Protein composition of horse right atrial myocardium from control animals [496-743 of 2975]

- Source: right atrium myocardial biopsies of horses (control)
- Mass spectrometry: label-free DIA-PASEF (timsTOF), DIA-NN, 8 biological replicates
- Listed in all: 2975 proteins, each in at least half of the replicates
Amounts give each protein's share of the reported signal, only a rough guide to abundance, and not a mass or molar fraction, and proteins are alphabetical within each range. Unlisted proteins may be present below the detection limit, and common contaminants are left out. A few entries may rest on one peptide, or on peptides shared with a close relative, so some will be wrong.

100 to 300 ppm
- A0A9L0TB68, Glyceraldehyde-3-phosphate dehydrogenase
- ABHD10, Abhydrolase domain containing 10, depalmitoylase
- ACAD10, Acyl-CoA dehydrogenase family member 10
- ACADL, Isoform of A0A9L0QWV0, Long-chain specific acyl-CoA dehydrogenase, mitochondrial
- ACADSB, Isoform of A0A9L0TG26, Acyl-CoA dehydrogenase short/branched chain
- ACSL1, Isoform of A0A9L0S9A9, Acyl-CoA synthetase long chain family member 1
- ACSS3, Isoform of A0A3Q2HZ72, propionate--CoA ligase
- ACTN1, Isoform of A0A3Q2I0A5, Actinin alpha 1
- ACTR3, Actin related protein 3
- ADI1, Acireductone dioxygenase
- AFM, Afamin
- ALAD, Aminolevulinate dehydratase
- ALDH1L1, 10-formyltetrahydrofolate dehydrogenase
- ALDH5A1, Aldehyde dehydrogenase 5 family member A1
- ANXA4, Annexin
- APEH, Isoform of A0A9L0T0T0, Acylamino-acid-releasing enzyme
- APOH, Beta-2-glycoprotein 1
- APRT, Adenine phosphoribosyltransferase
- AQP1, Aquaporin-1
- ARF1, ADP ribosylation factor 1
- ARHGDIB, Rho GDP dissociation inhibitor beta
- ARL3, ADP ribosylation factor like GTPase 3
- ARPC2, Arp2/3 complex 34 kDa subunit
- ART3, Isoform of A0A3Q2HBN1, NAD(P)(+)--arginine ADP-ribosyltransferase
- ASPN, Isoform of A0A9L0SRJ6, Asporin
- ATP1A1, Sodium/potassium-transporting ATPase subunit alpha-1
- ATP5MK, Isoform of A0A9L0SKE8, ATP synthase membrane subunit K, mitochondrial
- AZGP1, Alpha-2-glycoprotein 1, zinc-binding
- B2M, Beta-2-microglobulin
- BBOX1, gamma-butyrobetaine dioxygenase
- BCAT1, Isoform of A0A9L0T9P7, Branched-chain-amino-acid aminotransferase
- C2, Complement C2
- CALU, Calumenin
- CAMK2D, Isoform of A0A3Q2I0K4, calcium/calmodulin-dependent protein kinase
- CAPN2, Isoform of F6PGW8, Calpain 2
- CASQ2, Calsequestrin
- CCT2, Isoform of F6TK05, T-complex protein 1 subunit beta
- CD44, CD44 antigen
- CFH, Sushi domain-containing protein
- CFI, Isoform of A0A9L0RE17, Complement factor I
- CLIC4, Isoform of F6QHY8, Chloride intracellular channel protein
- CLUH, Isoform of A0A9L0RF78, Clustered mitochondria protein homolog
- CMBL, Carboxymethylenebutenolidase homolog
- CNDP2, Carnosine dipeptidase 2
- COL6A2, Collagen type VI alpha 2 chain
- COPS8, Isoform of A0A9L0TJ98, COP9 signalosome subunit 8
- COQ6, Ubiquinone biosynthesis monooxygenase COQ6, mitochondrial
- COX7A2L, Cytochrome c oxidase subunit 7A2 like
- CPT2, Carnitine palmitoyltransferase 2
- CRIP1, Cysteine rich protein 1
- CRYL1, Crystallin lambda 1
- CSRP1, Isoform of A0A9L0SM87, Cysteine and glycine rich protein 1
- CTBP1, C-terminal binding protein 1
- CYP11A1, Cholesterol side-chain cleavage enzyme, mitochondrial
- CZIB, Isoform of A0A5F5PET2, CXXC motif containing zinc binding protein
- DAG1, Isoform of A0A9L0RPA3, Dystroglycan 1
- DARS1, Isoform of F6WZB7, Aspartyl-tRNA synthetase 1
- DCTN1, Isoform of A0A9L0T9N5, Dynactin subunit 1
- DES, Isoform of A0A3Q2H6B4, Desmin
- DHTKD1, Isoform of F6YFS5, Dehydrogenase E1 and transketolase domain containing 1
- DIABLO, Direct IAP-binding protein with low pI
- DSTN, Destrin, actin depolymerizing factor
- DUSP3, Isoform of A0A9L0TQX2, Dual specificity protein phosphatase
- DXO, Decapping exoribonuclease
- DYNLL2, Dynein light chain
- ECHDC2, Isoform of A0A9L0TC76, Enoyl-CoA hydratase domain containing 2
- ECHDC3, Enoyl-CoA hydratase domain containing 3
- EHD2, Isoform of A0A9L0RQ67, EH domain containing 2
- EIF3I, Eukaryotic translation initiation factor 3 subunit I
- EIF4H, Isoform of A0A9L0RKW5, Eukaryotic translation initiation factor 4H
- ELOB, Elongin B
- EMILIN1, Elastin microfibril interfacer 1
- EML2, EMAP like 2
- EPHX2, Epoxide hydrolase 2
- EPRS1, Glutamyl-prolyl-tRNA synthetase 1
- FAM184A, Isoform of A0A3Q2H260, Family with sequence similarity 184 member A
- FDX2, Isoform of A0A9L0RK06, Ferredoxin 2
- FECH, Ferrochelatase
- FETUB, Isoform of F6RRV1, Fetuin B
- FKBP3, peptidylprolyl isomerase
- FN3KRP, protein-ribulosamine 3-kinase
- GARS1, Isoform of F7CMB4, Glycyl-tRNA synthetase 1
- GDA, Guanine deaminase
- GDI2, Isoform of A0A9L0TG45, Rab GDP dissociation inhibitor
- GLRX, Glutaredoxin-1
- GSR, Glutathione reductase
- GSTA4, Glutathione S-transferase alpha 4
- GSTZ1, Isoform of A0A9L0SZQ9, maleylacetoacetate isomerase
- HK1, Isoform of A0A5F5PLX4, hexokinase
- HMGCL, Hydroxymethylglutaryl-CoA lyase, mitochondrial
- HNRNPA1, Isoform of F6YZ44, Heteroous nuclear ribonucleoprotein A1
- HNRNPD, Heterogeneous nuclear ribonucleoprotein D
- HNRNPDL, Isoform of A0A3Q2LIC8, Heteroous nuclear ribonucleoprotein D like
- HNRNPH1, Isoform of A0A3Q2H1V4, Heteroous nuclear ribonucleoprotein H1
- HSDL2, Hydroxysteroid dehydrogenase like 2
- HSPA4, Heat shock 70 kDa protein 4
- HYI, Putative hydroxypyruvate isomerase
- IAH1, Isoamyl acetate hydrolyzing esterase 1 (putative)
- IDH1, Isocitrate dehydrogenase (NADP(+)) 1
- IMMT, Isoform of F6R6Y0, MICOS complex subunit MIC60
- IMPA1, inositol-phosphate phosphatase
- ITIH1, Inter-alpha-trypsin inhibitor heavy chain 1
- JCHAIN, Isoform of A0A9L0RV55, Joining chain of multimeric IgA and IgM
- KARS1, Lysine--tRNA ligase
- KLHL41, Kelch like family member 41
- KRT1, Isoform of A0A5F5PRV9, Keratin, type II cytoskeletal 1
- KRT10A, Isoform of F6WDW3, Keratin 10A
- LAMA2, Isoform of A0A9L0S8T8, Laminin subunit alpha 2
- LAMB1, Laminin subunit beta 1
- LAMB2, Laminin subunit beta 2
- LAMC1, Isoform of F7CV04, Laminin subunit gamma 1
- LGALSL, Isoform of F6QJF1, Galectin like
- LMNA, Isoform of A0A9L0RWC4, Lamin A/C
- LOC100050992, Isoform of A0A3Q2HQV6, Carboxylic ester hydrolase
- LOC100051562, Lipocalin/cytosolic fatty-acid binding domain-containing protein
- LOC100146514, NADP-dependent oxidoreductase domain-containing protein
- LOC100630549, Cytochrome c oxidase subunit 7C, mitochondrial
- LOC111767785, NADH dehydrogenase [ubiquinone] 1 alpha subcomplex subunit 2
- LOC111772206, UV excision repair protein RAD23
- LYRM4, Uncharacterized protein
- MAPK1, Mitogen-activated protein kinase 1
- MCCC2, Isoform of A0A9L0TPF2, methylcrotonoyl-CoA carboxylase
- MCM6, Isoform of F6YYN8, Minichromosome maintenance complex component 6
- ME1, Isoform of A0A3Q2LP79, Malic enzyme 1
- MECR, Mitochondrial trans-2-enoyl-CoA reductase
- MEMO1, Protein MEMO1
- MET, Hepatocyte growth factor receptor
- MFAP2, Isoform of A0A9L0T4M4, Microfibril associated protein 2
- MIX23, Isoform of A0A9L0S5N7, Mitochondrial matrix import factor 23
- MLIP, Isoform of F7DV91, Muscular LMNA interacting protein
- MMUT, Isoform of A0A9L0RBA1, Methylmalonyl-CoA mutase, mitochondrial
- MT-CO1, Cytochrome c oxidase subunit 1
- MTHFD1, Isoform of A0A9L0SVF2, Methylenetetrahydrofolate dehydrogenase, cyclohydrolase and formyltetrahydrofolate synthetase 1
- MXRA5, Isoform of F6PJV0, Matrix remodeling associated 5
- MYL9, Myosin light chain 9
- NAP1L4, Isoform of F6TPP7, Nucleosome assembly protein 1 like 4
- NDUFA6, NADH:ubiquinone oxidoreductase subunit A6
- NDUFB5, NADH dehydrogenase [ubiquinone] 1 beta subcomplex subunit 5, mitochondrial
- NDUFB9, NADH dehydrogenase [ubiquinone] 1 beta subcomplex subunit 9
- NDUFS4, Isoform of A0A9L0RV07, NADH:ubiquinone oxidoreductase subunit S4
- NDUFS5, NADH:ubiquinone oxidoreductase subunit S5
- NID1, Nidogen 1
- NIPSNAP1, Isoform of A0A9L0RRL8, Nipsnap homolog 1
- NIT2, Isoform of A0A9L0TJV1, Nitrilase family member 2
- NME1, Isoform of A0A9L0RRS1, Nucleoside diphosphate kinase
- NRCAM, Isoform of A0A5K1UC17, Neuronal cell adhesion molecule
- NT5DC3, Isoform of A0A9L0SYN9, 5'-nucleotidase domain containing 3
- NT5E, 5'-nucleotidase
- NUCB1, Nucleobindin 1
- NUDT3, Nudix hydrolase 3
- NUDT9, Nudix hydrolase 9
- NUP188, Nucleoporin 188
- NUTF2, Nuclear transport factor 2
- OAT, Ornithine aminotransferase
- PAFAH1B1, Platelet-activating factor acetylhydrolase IB subunit alpha
- PAICS, Isoform of A0A9L0S927, Uncharacterized protein
- PANK4, 4'-phosphopantetheine phosphatase
- PDAP1, Isoform of A0A9L0RZI6, PDGFA associated protein 1
- PDCD5, Programmed cell death 5
- PDLIM1, PDZ and LIM domain 1
- PDPR, Isoform of F6YND8, Pyruvate dehydrogenase phosphatase regulatory subunit
- PFKFB2, Isoform of F6PPT4, 6-phosphofructo-2-kinase/fructose-2,6-biphosphatase 2
- PFKL, Phosphofructokinase, liver type
- PGM3, Isoform of A0A9L0T763, Phosphoglucomutase 3
- PHOSPHO1, Isoform of F6XQJ9, Phosphoethanolamine/phosphocholine phosphatase 1
- PI4KA, UBC core domain-containing protein
- PLG, Plasminogen
- PLN, Cardiac phospholamban
- PMPCA, Peptidase, mitochondrial processing subunit alpha
- PMPCB, Isoform of A0A9L0T7Z8, Peptidase, mitochondrial processing subunit beta
- PPIF, Peptidylprolyl isomerase F
- PPP1CB, Serine/threonine-protein phosphatase
- PPP1R2, Isoform of F6QJ86, Uncharacterized protein
- PPP2CB, Protein phosphatase 2 catalytic subunit beta
- PRKACA, cAMP-dependent protein kinase
- PRKACB, cAMP-dependent protein kinase
- PRKAR2A, Protein kinase cAMP-dependent type II regulatory subunit alpha
- PRKCSH, Isoform of F6WTL6, Glucosidase 2 subunit beta
- PRTN3, Proteinase 3
- PSMA5, Isoform of A0A9L0T4F1, Proteasome 20S subunit alpha 5
- PSMA6, Isoform of A0A9L0SBR0, Proteasome subunit alpha type
- PSMA7, Isoform of A0A9L0RD41, Proteasome 20S subunit alpha 7
- PSMB1, Proteasome 20S subunit beta 1
- PSMB2, Isoform of A0A9L0SFA2, Proteasome subunit beta
- PSMB4, Proteasome subunit beta
- PSMB5, Proteasome subunit beta
- PSMC4, Isoform of A0A3Q2HMJ0, Proteasome 26S subunit, ATPase 4
- PSMD6, Proteasome 26S subunit, non-ATPase 6
- PSPH, Isoform of A0A9L0RMD7, Phosphoserine phosphatase
- PTGES2, Isoform of F6YH64, Prostaglandin E synthase 2
- PTGES3, Isoform of A0A5F5PMH8, Prostaglandin E synthase 3
- PTGR2, Prostaglandin reductase 2
- RAB11A, Isoform of A0A9L0RXS7, RAB11A, member RAS onco family
- RAB33B, Isoform of F7DEB6, RAB33B, member RAS onco family
- RAB6A, Isoform of A0A5F5PKC9, RAB6A, member RAS onco family
- RACK1, Small ribosomal subunit protein RACK1
- RAD23A, UV excision repair protein RAD23
- RADX, RPA1 related single stranded DNA binding protein, X-linked
- RNH1, Ribonuclease inhibitor
- RPLP2, Large ribosomal subunit protein P2
- RPS12, 40S ribosomal protein S12
- RTN4, Isoform of F6VFB4, Reticulon
- S100A4, Protein S100
- SAR1B, Secretion associated Ras related GTPase 1B
- SDHC, Isoform of F7D5F3, Succinate dehydrogenase cytochrome b560 subunit, mitochondrial
- SDHD, Succinate dehydrogenase complex subunit D
- SEPTIN11, Septin
- SEPTIN9, Isoform of A0A3Q2I0C5, Septin 9
- SERPINB9, Serpin family B member 9
- SERPING1, Serpin family G member 1
- SGTA, Isoform of A0A9L0RBH6, Small glutamine rich tetratricopeptide repeat co-chaperone alpha
- SH3BGR, Isoform of A0A9L0SX28, SH3 domain binding glutamate rich protein
- SHMT2, Serine hydroxymethyltransferase 2
- SLC25A11, Isoform of A0A9L0RFG6, Solute carrier family 25 member 11
- SLC49A3, Isoform of F7AES0, ATP synthase subunit e, mitochondrial
- SMPX, Isoform of F6ZZL2, Small muscle protein X-linked
- SMS, Isoform of A0A9L0R8D9, Spermine synthase
- SMYD1, SET and MYND domain containing 1
- SNCA, Isoform of A0A3Q2HXE8, Alpha-synuclein
- SORBS1, Sorbin and SH3 domain containing 1
- SORBS2, Isoform of A0A3Q2H6X9, Sorbin and SH3 domain containing 2
- SPG11, Isoform of A0A5F5PNR3, SPG11 vesicle trafficking associated, spatacsin
- SPTBN1, Isoform of F6UM00, Spectrin beta chain
- SRI, Isoform of A0A3Q2HYH6, Sorcin
- SUOX, Isoform of A0A9L0RRY7, Sulfite oxidase
- SYNCRIP, Synaptotagmin binding cytoplasmic RNA interacting protein
- TARS2, threonine--tRNA ligase
- TGFBI, Transforming growth factor beta induced
- TIMM10, Mitochondrial import inner membrane translocase subunit
- TMLHE, Isoform of A0A9L0SGV2, Trimethyllysine hydroxylase, epsilon
- TOPORS, Isoform of A0A9L0T1U5, TOP1 binding arginine/serine rich protein, E3 ubiquitin ligase
- TPPP3, Tubulin polymerization promoting protein family member 3
- TRIM65, Isoform of F6UUT2, Tripartite motif containing 65
- TST, Sulfurtransferase
- TUBB, Isoform of F7E0H3, Tubulin beta class I
- TXNDC12, Thioredoxin domain containing 12
- TXNRD1, Isoform of A0A9L0S254, thioredoxin-disulfide reductase
- TYMP, Thymidine phosphorylase
- UBE3A, Isoform of A0A9L0TDY6, Ubiquitin-protein ligase E3A
- UCHL3, Isoform of A0A9L0S5E2, Uncharacterized protein
- VCL, Isoform of A0A9L0RX02, Vinculin
- VDAC3, Voltage dependent anion channel 3
- VPS4A, vesicle-fusing ATPase
- WARS2, Isoform of F6YDJ3, Tryptophanyl tRNA synthetase 2, mitochondrial
- WDR44, Isoform of F6RVA2, WD repeat domain 44
- XPNPEP1, Isoform of F6VSD4, X-prolyl aminopeptidase 1
- YWHAG, Isoform of A0A9L0TDW3, Tyrosine 3-monooxygenase/tryptophan 5-monooxygenase activation protein gamma
- ZYX, Isoform of F7DZB2, Zyxin